# Sus scrofa NOVA alternative splicing regulator 1 (NOVA1) [A0A4X1SU63]

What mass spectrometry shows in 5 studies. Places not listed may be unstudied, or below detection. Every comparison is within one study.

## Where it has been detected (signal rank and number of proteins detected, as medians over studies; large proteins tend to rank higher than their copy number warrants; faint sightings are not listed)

- cerebral cortex | #1500 of 4600 (1 study)
- granulosa cells | #2200 of 4300 (1 study)
- pituitary gland | #3000 of 6400 (1 study)
- caudate nucleus | #2900 of 5100 (1 study)
- pancreas | #4200 of 6900 (1 study)

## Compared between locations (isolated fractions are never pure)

- jejunum vs proximal colon — gastrointestinal mucus of adult pig — 1.8× lower (n=3)